## Gallus gallus RIOK1 (Non-specific serine/threonine protein kinase)

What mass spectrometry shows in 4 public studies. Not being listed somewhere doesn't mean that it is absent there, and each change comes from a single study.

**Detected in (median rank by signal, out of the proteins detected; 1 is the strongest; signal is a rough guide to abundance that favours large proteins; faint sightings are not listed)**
- DT40 cells	rank 2500 of 5100 (2 studies, 2200 to 2900)
- bursa of Fabricius (Gallus gallus with Reticuloendotheliosis virus)	rank 3000 of 5600 (1 study)

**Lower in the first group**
- chondrogenic micromass cultures from chicken embryonic limb bud chondroprogenitor cells; day 15 vs day 1 of chondrogenic culture: 1.8× (n=3)
- chondrogenic micromass cultures from chicken embryonic limb bud chondroprogenitor cells; day 6 vs day 1 of chondrogenic culture: 1.7× (n=3)